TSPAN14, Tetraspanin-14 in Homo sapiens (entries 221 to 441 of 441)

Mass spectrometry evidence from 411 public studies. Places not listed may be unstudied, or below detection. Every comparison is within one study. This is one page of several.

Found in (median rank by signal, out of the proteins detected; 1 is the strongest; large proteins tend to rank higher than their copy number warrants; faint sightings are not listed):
• MEL202 R625G-DEG cells | no. 5200 of 7900 (1 study)
• osteosarcoma cells | no. 5000 of 7100 (1 study)
• breast | no. 5000 of 7300 (1 study)
• Huh7 cells (Homo sapiens with Severe acute respiratory syndrome coronavirus 2) | no. 5200 of 7600 (1 study)
• embryonic stem cells | no. 5600 of 9000 (3 studies, 4800 to 6100)
• colon organoids | no. 5100 of 7500 (1 study)
• LS180 cells | no. 6300 of 11000 (1 study)
• SW620 cells | no. 5500 of 7900 (1 study)
• foreskin fibroblasts | no. 5900 of 9000 (1 study)
• kidney tubular epithelial cells | no. 6100 of 9200 (1 study)
• MDA-MB-468 cells | no. 6700 of 11000 (1 study)
• Merkel cell carcinoma xenograft tumor (Homo sapiens with Mus musculus) | no. 6800 of 11000 (1 study)
• 1321N1 cells | no. 7500 of 11000 (1 study)

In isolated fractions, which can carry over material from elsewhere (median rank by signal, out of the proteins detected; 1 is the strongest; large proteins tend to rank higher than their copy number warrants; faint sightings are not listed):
• C91/PL cells, virions (Homo sapiens with Human T-lymphotropic virus 1) | no. 52 of 2100 (1 study)
• REH cells, cell surface | no. 110 of 2300 (1 study)
• RS4;11 cells, cell surface | no. 120 of 2600 (1 study)
• LNCaP cells, extracellular vesicles | no. 190 of 3800 (1 study)
• B-ALL cell lines, cell surface | no. 99 of 750 (1 study)
• MCF10A cells, extracellular vesicles | no. 150 of 1500 (2 studies, 130 to 170)
• ARPE-19 cells, extracellular vesicles | no. 160 of 1700 (1 study)
• natural killer cells, extracellular vesicles | no. 110 of 700 (1 study)
• MT-2 cells, extracellular vesicles (Homo sapiens with human T-lymphotropic virus 1) | no. 100 of 570 (1 study)
• vascular smooth muscle cells, extracellular vesicles | no. 290 of 3900 (1 study)
• MIHA cells, extracellular vesicles | no. 200 of 1800 (1 study)
• SEM cells, cell surface | no. 230 of 2400 (1 study)
• SupT1 cells, virions (Homo sapiens with Human immunodeficiency virus 1) | no. 95 of 370 (1 study)
• endothelial cells, extracellular vesicles | no. 160 of 1100 (1 study)
• OMM2.5 cells, extracellular vesicles | no. 210 of 1600 (1 study)
• regulatory T cells, extracellular vesicles | no. 160 of 840 (1 study)
• brain microvascular endothelial cells, extracellular vesicles | no. 230 of 1500 (1 study)
• cardiac progenitor cells, extracellular vesicles | no. 180 of 960 (2 studies, 100 to 260)
• BEL-1 cells, cell surface | no. 290 of 2300 (1 study)
• HaCaT cells, cell surface | no. 200 of 1100 (1 study)
• OVCAR-8 cells, cell surface | no. 220 of 1300 (1 study)
• brain microvascular endothelial cells, extracellular vesicles (Homo sapiens with Escherichia coli) | no. 220 of 1200 (1 study)
• MCF7 cells, extracellular vesicles | no. 190 of 940 (1 study)
• 786-O cells, extracellular vesicles | no. 170 of 690 (1 study)
• placental mesenchymal stromal cells, extracellular vesicles | no. 200 of 880 (1 study)
• THP-1 cells, cell surface | no. 160 of 540 (1 study)
• HIPEC cells, extracellular vesicles | no. 330 of 2200 (1 study)
• SUP-B15 cells, cell surface | no. 350 of 2300 (1 study)
• MDA-MB-231 cells, extracellular vesicles | no. 310 of 1800 (5 studies, 74 to 460)
• Jurkat cells, extracellular vesicles | no. 450 of 3600 (1 study)
• BJAB cells, cell surface | no. 230 of 940 (1 study)
• AMO-1 cells, cell surface | no. 480 of 3400 (1 study)
• HIPEC cells, extracellular vesicles (Homo sapiens with Human betaherpesvirus 5) | no. 390 of 2300 (1 study)
• PLB-985 cells, extracellular vesicles (Homo sapiens with Aspergillus fumigatus) | no. 330 of 1500 (1 study)
• AGS cells, extracellular vesicles (Homo sapiens with Helicobacter pylori) | no. 340 of 1600 (1 study)
• AGS cells, extracellular vesicles | no. 320 of 1400 (1 study)
• CD4+ T cells, extracellular vesicles | no. 270 of 1000 (1 study)
• glioma cells, extracellular vesicles | no. 280 of 980 (1 study)
• PLB-985 cells, extracellular vesicles | no. 350 of 1400 (1 study)
• KOPN-8 cells, cell surface | no. 460 of 2100 (1 study)
• SK-OV-3 cells, extracellular vesicles | no. 340 of 1200 (1 study)
• HEK293T cells, extracellular vesicles | no. 470 of 2100 (2 studies, 460 to 470)
• RL95-2 cells, extracellular vesicles | no. 400 of 1400 (1 study)
• NB-EBC1 cells, plasma membrane | no. 770 of 5000 (1 study)
• TOM-1 cells, cell surface | no. 530 of 2300 (1 study)
• blood plasma, extracellular vesicles | no. 470 of 1800 (3 studies, 100 to 830)
• MOLM-14 cells, extracellular vesicles | no. 590 of 2800 (1 study)
• HT-29 cells, extracellular vesicles | no. 550 of 2300 (1 study)
• N/TERT keratinocytes, cell surface | no. 650 of 2800 (1 study)
• P493-6 cells, membranes | no. 660 of 2700 (1 study)
• iPSC-derived astrocytes, extracellular vesicles | no. 650 of 2700 (1 study)
• BV-173 cells, cell surface | no. 640 of 2500 (1 study)
• T128 cells, cell surface | no. 680 of 2800 (1 study)
• PANC-1 cells, extracellular vesicles | no. 690 of 2500 (1 study)
• amniotic fluid, extracellular vesicles | no. 910 of 4100 (2 studies, 830 to 1000)
• NLF cells, plasma membrane | no. 950 of 4300 (1 study)
• ascites, extracellular vesicles | no. 810 of 2900 (1 study)
• SK-N-AS cells, plasma membrane | no. 1000 of 4400 (1 study)
• SH-SY5Y cells, plasma membrane | no. 1100 of 4600 (1 study)
• neuroblastoma xenograft, plasma membrane | no. 1100 of 4300 (1 study)
• Kelly cells, plasma membrane | no. 990 of 3400 (1 study)
• SK-N-BE(2)-C cells, plasma membrane | no. 1200 of 4900 (1 study)
• LAPC-4 cells, extracellular vesicles | no. 1400 of 5600 (1 study)
• A549 cells, late endosomes (Homo sapiens with Influenza A virus) | no. 1700 of 7200 (1 study)
• IMR-90 cells, soluble fraction | no. 1600 of 7100 (1 study)
• IMR-5 cells, plasma membrane | no. 1300 of 4500 (1 study)
• cerebral cortex, microvessels | no. 1600 of 6100 (1 study)
• A549 cells, early endosomes (Homo sapiens with Influenza A virus) | no. 1800 of 7400 (1 study)

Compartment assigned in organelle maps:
• plasma membrane | U2OS cells, THP-1 cells, iNeurons

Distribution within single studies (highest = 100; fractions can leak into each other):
• biliary tract cancer cell lines 100, liver cancer cell lines 82, urinary tract cancer cells 76, pancreas cancer cell lines 57, down to haematopoietic and lymphoid cancer cell lines 32
• HCC1187 cells 100, HCC70 cells 70, BT-549 cells 69, SK-BR-3 cells 64, down to MCF7 cells 34
• HCC2157 cells 100, MDA-MB-231 cells 62, SUM185PE cells 57, MDA-MB-468 cells 56, down to HCC1937 cells 38
• REH cells cell surface 100, RS4;11 cells cell surface 62, SEM cells cell surface 35, BEL-1 cells cell surface 20, down to EBV B lymphoblastoid cells cell surface 3
• SH-4 cells 100, SK-MEL-1 cells 67, RPMI-7951 cells 21, A375 cells 18, down to G-361 cells 7
• TALL-104 cells 100, COG-LL-355h cells 83, COG-LL-394h cells 66, COG-LL-402h cells 64, down to BE-13 cells 16
• COR-L24 cells 100, SU.86.86 cells 85, KYSE-270 cells 42
• HUVEC 100, iPSC-derived endothelial cells 30, induced pluripotent stem cells 28
• HuH-6 cells 100, HepG2 cells 92, Huh7 cells 81, PH5CH hepatocytes 78, down to SNU-387 cells 1
• SK-MEL-2 cells 100, BLM cells 81, SK-MEL-147 cells 64, NCI-H2030 cells 54, down to NCI-H1975 cells 20
• Huh-6 cells 100, PH5CH-LTm cells 93, HepG2 cells 91, Huh7 cells 81, down to SNU-387 cells 1
• astrocytes membranes 100, GIN8 cells membranes 60
• fractions of MDA-MB-231 cells: small extracellular vesicles 100, motile vesicles 26, large extracellular vesicles 19, blebbisomes 15

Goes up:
• long-term zinc treatment vs untreated [human 22Rv1 prostate cancer cells]: 2.2× (n=3)
• PRDX6 knockdown vs control siRNA [human A549 lung carcinoma cells]: 1.5× (n=3)
• 4 Gy ionizing radiation vs unirradiated, both control siRNA [human A549 lung carcinoma cells]: 1.5× (n=3)
• 3D culture vs 2D adherent culture, control shGFP cells [human A673 Ewing sarcoma cells]: 1.5× (n=3)
• osteogenic induction for 14 days vs growth medium (day 0), mock control cells [human ASC/TERT1 adipose-derived mesenchymal stem cells carrying an empty vector]: 4.4× (n=3)
• c9+FTLD-TDP vs healthy control [brain tissue from human donors]: 1.8× (n=10)
• alpha variant SARS-CoV-2 (7 days) vs not infected [human Calu-3 lung adenocarcinoma cells]: 1.4× (n=3)
• 3 µM Compound X (18 h) vs DMSO vehicle [primary human intrahepatic cholangiocytes grown in culture]: 1.8× (n=3)
• 1% O2 vs 20% O2 for 7 days [primary human coronary artery endothelial cells cultured for 7 days]: 3.9× (n=5)
• cortical organoids (IDMA medium) vs undifferentiated iPSCs [10-week cortical organoids differentiated from human induced pluripotent stem cells vs human induced pluripotent stem cells (UCLiOO017-A-1 line)]: quantified only in IDMA organoid (n=3)
• rosiglitazone vs solvent control [adipocytes differentiated in culture from stromal vascular fraction cells of human subcutaneous adipose tissue]: 3.8× (n=7)
• embryoid body differentiation vs undifferentiated stem cells [embryoid bodies differentiated from human HS980 embryonic stem cells vs human HS980 embryonic stem cells]: 1.6× (n=3)
• doxycycline-induced EWSR1-FLI1 knockdown vs untreated [human EW-22 Ewing sarcoma cells with doxycycline-inducible EWSR1-FLI1 shRNA]: 1.5× (n=3)
• YRDC knockdown vs control knockdown, both in high threonine medium [human GSC456 glioblastoma stem cells]: 1.6× (n=4)
• gefitinib-resistant HCC827/GR vs parental HCC827 [human HCC827 lung adenocarcinoma cells]: 1.5× (n=3)
• chronic heat stress 39 °C for 1 day vs 37 °C, wild type [human HEK293T cells]: 1.8× (n=3)
• chronic heat stress 39 °C for 4 days vs 37 °C, wild type [human HEK293T cells]: 1.9× (n=3)
• 14 days on 2D polystyrene vs day 0 [CD34-positive hematopoietic stem cells from mobilized peripheral blood of healthy donors, expanded in vitro]: 1.8× (n=4)
• 14 days on 3D PDMS scaffolds vs day 0 [CD34-positive hematopoietic stem cells from mobilized peripheral blood of healthy donors, expanded in vitro]: 1.6× (n=4)
• venetoclax-azacitidine resistant subline vs parental [human HL-60 acute myeloid leukemia cells]: 1.8× (n=4)
• Torin2 (24 h) vs DMSO [human HMC3 microglial cells]: 1.6× (n=3)
• NCGC-6782 (1 µM, 24 h) vs DMSO [human HT-1080 cells]: 1.9× (n=4)
• induced hepatocytes vs iPSCs, both control [induced hepatocytes differentiated from human iPSCs in culture vs human induced pluripotent stem cells]: 2.7× (n=5)
• day 1 vs day 0 of neuronal differentiation [H9 human embryonic stem cells differentiating into induced neurons by NGN2 induction]: 1.3× (n=2)
• day 2 vs day 0 of neuronal differentiation [H9 human embryonic stem cells differentiating into induced neurons by NGN2 induction]: 1.4× (n=2)
• day 4 vs day 0 of neuronal differentiation [H9 human embryonic stem cells differentiating into induced neurons by NGN2 induction]: 1.9× (n=2)
• day 6 vs day 0 of neuronal differentiation [H9 human embryonic stem cells differentiating into induced neurons by NGN2 induction]: 2.5× (n=2); this study has 3 more such comparisons
• day 17 of differentiation vs day 0 [human induced pluripotent stem cells differentiated into keratinocytes in culture]: 4.1× (n=5)
• day 3 of neuronal differentiation vs undifferentiated iPSCs [human KOLF2.1J iPSCs differentiated into neurons in culture]: 2.2× (n=5)
• day 7 of neuronal differentiation vs undifferentiated iPSCs [human KOLF2.1J iPSCs differentiated into neurons in culture]: 3.3× (n=5)
• day 10 of neuronal differentiation vs undifferentiated iPSCs [human KOLF2.1J iPSCs differentiated into neurons in culture]: 3.7× (n=5)
• day 14 of neuronal differentiation vs undifferentiated iPSCs [human KOLF2.1J iPSCs differentiated into neurons in culture]: 4× (n=5); this study has 2 more such comparisons
• day 5 vs day 3 of doxycycline-induced NGN3 differentiation [human NGN3-inducible iPSC-derived neurons (NGN3m line) differentiated in culture]: quantified only in Day 5 (n=3)
• day 4 of differentiation vs day 0 iPSCs [human Ff-I01 iPSCs differentiated into hepatocyte-like cells in 2D culture]: 1.8× (n=2)
• day 7 of differentiation vs day 0 iPSCs [human Ff-I01 iPSCs differentiated into hepatocyte-like cells in 2D culture]: 3.4× (n=3)
• day 9 of differentiation vs day 0 iPSCs [human Ff-I01 iPSCs differentiated into hepatocyte-like cells in 2D culture]: 4.9× (n=3)
• day 11 of differentiation vs day 0 iPSCs [human Ff-I01 iPSCs differentiated into hepatocyte-like cells in 2D culture]: 6.8× (n=3); this study has 3 more such comparisons
• ATP6V1E1 knockdown vs non-targeting control [lysosomes isolated by Lyso-IP from human K562 CRISPRi cells (total lysosomal extract)]: 3.7× (n=3)
• day 15 of differentiation vs day 0, wild type [human LUHMES cells differentiated towards neurons in culture]: 2.4× (n=3)
• CL1-5 cell line vs CL1-0 cell line [membrane proteins from human lung adenocarcinoma cell lines]: 2.3× (n=3)
• long-term estrogen-deprived (LTED) vs parental, both serum-starved and unstimulated [human MCF7 breast cancer cells]: 1.5× (n=3)
• long-term estrogen-deprived (LTED) cells in their own estrogen-free medium vs parental cells in normal medium [human MCF7 breast cancer cells]: 1.5× (n=3)
• PLXNB2 siRNA knockdown vs control siRNA, both as clusters [human MDA-MB-231 breast cancer cells]: 1.9× (n=3)
• cisplatin-resistant vs cisplatin-sensitive [human MDA-MB-231 triple-negative breast cancer cells]: 1.6× (n=3)
• palbociclib (7 days) vs DMSO, in serum-containing medium [human MDA-MB-231 breast cancer cells]: 2.2× (n=2)
• palbociclib (7 days) vs DMSO, serum-free medium for the last 24 h [human MDA-MB-231 breast cancer cells]: 1.4× (n=3)
• palbociclib (7 days) vs DMSO [serum-free culture medium of human MDA-MB-231 breast cancer cells]: 1.3× (n=3)
• day 10 vs day 1 of differentiation, without IGF1 [primary human myotubes differentiated in culture from skeletal muscle myoblasts in serum-free medium]: 1.6× (n=4)
• ALKAL2 with lorlatinib vs ALKAL2 alone, 24 h [human NB1 neuroblastoma cells]: 1.4× (n=2)
• wheldone (1 µM, 24 h) vs DMSO [human OVCAR3 ovarian cancer cells]: 1.9× (n=3)
• RMC-7977 (168 h) vs DMSO [human PANC-1 pancreatic cancer cells]: 2.6× (n=3)
• day 8 vs day 0 of neuronal induction, 3D culture [human ReNcell neural stem cells differentiated into neurons]: 1.9× (n=2)
• day 18 vs day 0 of neuronal induction, 3D culture [human ReNcell neural stem cells differentiated into neurons]: 2× (n=2)
• differentiation for 10 days vs undifferentiated, wild type [human SH-SY5Y neuroblastoma cells]: 2.1× (n=3)
• 500 nM decitabine vs untreated [human SKOV3-IP1 ovarian cancer cells]: 1.7× (n=3)
• 8 days vs 0 min of differentiation [human pluripotent stem cells differentiating into cerebral organoids]: 1.3× (n=4)
• chloroquine vs untreated [small extracellular vesicles from human triple-negative breast cancer cells]: 1.7× (n=3)
• reconditioning with whole blood vs decellularized [tissue-engineered human veins]: 1.5× (n=15)

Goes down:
• 22Rv1 prostate cancer cells vs benign RWPE-1 cells, both in MEM [human 22Rv1 prostate cancer cells vs human RWPE-1 benign prostate epithelial cells]: 1.8× (n=3)
• riboflavin-deficient vs 1 µM riboflavin medium, 144 h [human A375 melanoma cells]: 1.8× (n=5)
• CR-1-31-B (10 nM, 36 h) vs DMSO [BRAF-inhibitor-resistant human A375R melanoma cells selected with PLX4032]: 1.5× (n=4)
• influenza A virus infection (18 h) vs mock [human A549 cells]: 2.2× (n=3)
• term vs second trimester gestation [extracellular vesicles isolated from human amniotic fluid]: 1.6× (n=6)
• triple-negative breast tumor vs matched adjacent non-tumor tissue [surgically resected breast tissue from patients with triple-negative breast cancer]: 1.8× (n=9)
• orthochromatic stage vs polychromatophilic stage [FACS-sorted erythroid cells from in vitro differentiation of human CD34+ hematopoietic stem and progenitor cells]: 1.6× (n=4)
• invasive carcinoma vs FOXJ1-negative epithelium [laser-microdissected epithelial cells from human fallopian tube lesions and high-grade serous carcinoma]: 1.7× (n=6)
• 5 µM FRB56 vs untreated [patient-derived GNS166 glioma stem cells cultured as adherent neural stem cell cultures]: 1.8× (n=4)
• HNF4A DNA-binding domain deletion vs wild type, at day 16 [immature hepatocytes (day 16 of differentiation) derived from human embryonic stem cells]: 1.7× (n=4)
• vaccinia virus infection (18 h) vs mock [human HFFF-TERT fibroblasts, cell-surface glycoprotein enrichment]: 1.7× (n=2)
• MERS-CoV infection (24 h) vs mock [human Huh7 hepatoma cells]: 1.6× (n=3)
• Inflachromene (5 days) vs untreated [proliferative early-passage human IMR90 lung fibroblasts]: 2.4× (n=3)
• basal-out suspension culture vs Matrigel culture, both in differentiation medium for 6 days [human jejunal enteroids derived from adult stem cells]: 2.5× (n=4)
• apical-out suspension culture vs Matrigel culture, both in differentiation medium for 6 days [human jejunal enteroids derived from adult stem cells]: 5.9× (n=4)
• pitavastatin plus GGPP vs pitavastatin alone, in BRAF-inhibitor resistant cells [human K029A melanoma cells]: 1.3× (n=3)
• CDS2 knockout vs control sgRNA [human K562 leukemia cells]: 1.5× (n=4)
• imatinib-resistant ImR vs parental K562, both drug-free [human K562 chronic myeloid leukemia cells and their imatinib-resistant derivative ImR]: 2.2× (n=4)
• LNCaP prostate cancer cells vs benign RWPE-1 cells, both in MEM [human LNCaP prostate cancer cells vs human RWPE-1 benign prostate epithelial cells]: 1.7× (n=3)
• compound T (48 h) vs DMSO [human LNCaP cells]: 2× (n=3)
• lung tumor vs normal tumor-adjacent tissue [lung tissue of non-small cell lung cancer patients]: 2.1× (n=25)
• stimulation (anti-CD3/CD28, IL-12, IL-18, 18 h) vs IL-2 only [IL-2 expanded human MAIT cells isolated from blood and cultured]: 2.1× (n=4)
• TGF-β1 (10 days) vs untreated [human MCF10A cells]: 1.4× (n=2)
• 100 nM crenolanib vs DMSO control [extracellular vesicles secreted by human MOLM-14 acute myeloid leukemia cells]: 1.3× (n=3)
• IGF1 supplementation vs none, day 8 of differentiation [primary human myotubes differentiated in culture from skeletal muscle myoblasts in serum-free medium]: 1.7× (n=4)
• IGF1 supplementation vs none, day 10 of differentiation [primary human myotubes differentiated in culture from skeletal muscle myoblasts in serum-free medium]: 2.2× (n=4)
• JWJ-01-306 (3 days) vs DMSO [human pancreatic ductal adenocarcinoma cells]: 1.6× (n=3)
• sotorasib plus JWJ-01-306 vs sotorasib alone (3 days) [human pancreatic ductal adenocarcinoma cells]: 1.6× (n=3)
• PC3 prostate cancer cells vs benign RWPE-1 cells, both in MEM [human PC3 prostate cancer cells vs human RWPE-1 benign prostate epithelial cells]: quantified only in RWPE-1 MEM (n=3)
• olaparib plus abiraterone (24 h) vs untreated [patient-derived organoids from metastatic prostate cancer (line B110L)]: 1.8× (n=2)
• olaparib plus abiraterone vs olaparib alone (24 h) [patient-derived organoids from metastatic prostate cancer (line B110L)]: 1.6× (n=2)
• 12 h after enzymatic dissociation vs undissociated monolayer [human induced pluripotent stem cell-derived retinal pigment epithelium monolayers]: 1.5× (n=3)
• 48 h after enzymatic dissociation vs undissociated monolayer [human induced pluripotent stem cell-derived retinal pigment epithelium monolayers]: 1.3× (n=3)
• chronic vs acute stimulation at day 6 [in vitro stimulated primary human T cells]: 2.4× (n=3)
• chronic vs acute stimulation at day 8 [in vitro stimulated primary human T cells]: 4.1× (n=3)
• prostratin vs untreated [human U1 promonocytic cells latently infected with HIV-1]: 1.4× (n=3)
• temozolomide for 3 days vs untreated [human U251 glioblastoma cells under continuous temozolomide treatment]: 1.5× (n=5)
• temozolomide for 6 days vs untreated [human U251 glioblastoma cells under continuous temozolomide treatment]: 3.4× (n=5)

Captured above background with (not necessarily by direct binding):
• HA-SARS-CoV-2 NSP6 pull-down vs control pull-down [anti-HA pull-downs from human A549 cells expressing HA-tagged viral proteins]: quantified only in SARS2 NSP6 (n=4)
• anti-PD-L1 proximity biotinylation pull-down vs IgG1 isotype control [streptavidin pull-downs of surface proximity-biotinylated proteins from human BLM melanoma cells]: 5.3× (n=3)
• x-alk-IAA probe with UV vs DMSO vehicle [neutravidin pull-downs of clicked probe-labeled proteins from human epithelial cancer cells]: quantified only in x-alk-IAA UV (n=4)
• x-alk-IAA probe with UV vs without UV [neutravidin pull-downs of clicked probe-labeled proteins from human epithelial cancer cells]: quantified only in x-alk-IAA UV (n=4)
• ZDHHC20(Y181G) vs wild-type ZDHHC20, both labelled with 18-Bz probe [probe-labelled, click-enriched proteins from human HEK293T cells overexpressing ZDHHC20]: quantified only in Y181G mutant (n=4)
• with hydroxylamine vs without hydroxylamine [acyl-biotin exchange pull-downs from human HEK293T cells]: quantified only in with hydroxylamine (n=2)
• ZDHHC20(Y181G) vs wild-type ZDHHC20, both labelled with 18-Bz probe [probe-labelled, click-enriched proteins from human MDA-MB-231 cells overexpressing ZDHHC20]: quantified only in Y181G mutant (n=4)
• endocytosed biotinylated capture vs control capture, hypoxia [streptavidin pull-downs from patient-derived glioblastoma culture U3047MG]: 10× (n=3)
• probe 12 pull-down vs DMSO [streptavidin pull-downs from human RAMOS cells labelled in cells with an alkyne probe]: quantified only in acrylamide probe 12 (n=3)

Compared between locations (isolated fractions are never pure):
• adipocyte-fraction EVs vs stromal vascular fraction EVs [Homo sapiens extracellular vesicles]: 2.3× lower (n=11)
• density fraction 4 (endo-lysosomal-enriched EVs) vs fraction 1 (plasma membrane-enriched EVs) [extracellular vesicles isolated by density gradient from postmortem brain tissue of individuals with Alzheimer's disease]: 1.7× higher (n=8)
• P2 subpopulation vs unfractionated bulk sEVs [Homo sapiens cardiac progenitor cells extracellular vesicles]: 2.7× higher (n=4)
• P1 vs P2 subpopulation [small extracellular vesicles from human cardiac progenitor cell cultures, SEC-separated]: 2.1× lower (n=4)
• P3 vs P2 subpopulation [small extracellular vesicles from human cardiac progenitor cell cultures, SEC-separated]: 2.6× lower (n=4)
• membrane/organelle fraction vs cytosol, resting cells [Homo sapiens CD4+ T cells]: 2.9× higher (n=3)
• isolated cerebral vessels vs bulk cortical tissue [cortical brain tissue of healthy adult humans]: 8.7× higher (n=4)
• supermeres vs extracellular vesicle pellet, 2D culture [conditioned medium of human DiFi colorectal cancer cells]: quantified only in EV pellet 2D (n=3)
• non-vesicular fraction vs small EVs [conditioned medium of human DiFi colorectal cancer cells grown in a 3D hollow-fiber bioreactor]: 8.9× lower (n=4)
• plasma membrane vs crude membrane in HBMEC/ciB cells [Homo sapiens HBMEC/ciB cells]: 1.5× higher (n=3)
• immortalized HCMEC/D3 cells vs primary HBMVEC [Homo sapiens]: 1.8× lower (n=3)
• HLE cells vs PH5CH hepatocytes [Homo sapiens]: 2.5× lower (n=3)
• HUVECs vs iPSCs [Homo sapiens]: 3.4× higher (n=3)
• hiPS cells vs HEK293 cells, both carrying inducible KRAB-dCas9 [Homo sapiens]: quantified only in inducible CRISPRi hiPSC (n=3)
• MoVes vs small EVs [extracellular vesicles from human MDA-MB-231 breast cancer cells]: 3.7× lower (n=3)
• MDA-MB-453 exosomes vs MCF7 exosomes [Homo sapiens extracellular vesicles]: 1.9× lower (n=4)
• extracellular vesicle fraction vs soluble factor fraction [serum-free conditioned medium of human MRC5 lung fibroblasts]: 100× higher (n=5)
• RS4;11 B-ALL cells vs EBV B lymphoblastoid cells [Homo sapiens cell surface]: 19× higher (n=3)
• small extracellular vesicles vs cell lysate [human SW480 colorectal cancer cells]: quantified only in SW480 sEV (n=3)
• small extracellular vesicles vs cell lysate [human SW620 colorectal cancer cells]: quantified only in SW620 sEV (n=3)
• extracellular vesicles vs whole cell lysate [Homo sapiens trophectoderm stem cells]: quantified only in EVs (n=6)